## Zfp60 Zinc finger protein 60 in Mus musculus

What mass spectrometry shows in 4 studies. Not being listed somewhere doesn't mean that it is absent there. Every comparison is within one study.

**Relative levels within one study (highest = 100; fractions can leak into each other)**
fractions of neural stem cells: nucleus 100, whole 43, cytosol 33

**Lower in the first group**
Myc knockout vs control — splenic follicular B cells from mice, sorted and activated in culture with anti-IgM and IL-4 for 24 h — 2.2-fold (n=3)
LPS and IL-4 (24 h) vs naive — CD19+ B cells sorted from lymph nodes of adult C57BL/6 mice — 2.8-fold (n=3)
hepatocyte Tsc1 knockout with RagA GTP vs wild type — livers of adult female mice after 24 h fasting — 2.1-fold (n=4)
advanced NASH (fibrotic) vs normal — liver of mice — 3.8-fold (n=8)

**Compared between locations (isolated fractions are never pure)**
nucleus vs whole cell input — mouse neural stem cells — 2.3-fold higher (n=4)
nucleus vs cytosol — mouse neural stem cells — 3-fold higher (n=4)